## Drosophila melanogaster chp (Chaoptin) [P12024]

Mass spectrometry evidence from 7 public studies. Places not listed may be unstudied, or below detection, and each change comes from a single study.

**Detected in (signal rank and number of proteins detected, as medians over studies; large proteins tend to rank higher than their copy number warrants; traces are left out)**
head [rank 10 of 5300 (3 studies, 4 to 58)]
whole body [rank 510 of 3100 (3 studies, 510 to 2900)]
male accessory gland [rank 940 of 1600 (1 study)]

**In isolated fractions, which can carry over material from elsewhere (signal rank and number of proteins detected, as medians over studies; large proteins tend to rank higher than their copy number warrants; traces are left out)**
brain, mitochondria [rank 53 of 2000 (1 study)]